Mpdz – Multiple PDZ domain protein in Rattus norvegicus

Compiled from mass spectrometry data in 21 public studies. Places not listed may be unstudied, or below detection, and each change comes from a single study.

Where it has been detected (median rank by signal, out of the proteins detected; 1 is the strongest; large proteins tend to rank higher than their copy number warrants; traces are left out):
ependymal cells; #590 of 1100 (1 study)
lateral septum; #1300 of 3800 (1 study)
primitive heart tube; #2400 of 7100 (1 study)
neurointermediate lobe of pituitary; #2600 of 7800 (1 study)
heart primordium; #2700 of 7200 (1 study)
frontal cortex; #2800 of 6700 (1 study)
hippocampus; #2900 of 6800 (4 studies, 2500 to 4500)
oligodendrocyte precursor cells; #2200 of 3400 (1 study)
spinal cord; #3000 of 6200 (3 studies, 2600 to 3000)
R28 cells; #2800 of 4200 (1 study)
kidney; #3900 of 7600 (2 studies, 3700 to 4000)
heart; #3700 of 6700 (1 study)

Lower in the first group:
rat INS-1E insulinoma cells; thapsigargin 200 nM (24 h) vs untreated: 1.5-fold (n=2)
lungs of neonatal rats; bronchopulmonary dysplasia model with vehicle vs sham: quantified only in Sham (n=6)

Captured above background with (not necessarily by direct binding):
anti-AKAP2 immunoprecipitations from primary rat cardiac fibroblasts; AKAP2 immunoprecipitation vs control IgG: quantified only in AKAP2 IP (n=3)

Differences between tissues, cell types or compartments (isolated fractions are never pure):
Rattus norvegicus INS-1E cells; nucleus vs total lysate: 3-fold higher (n=3)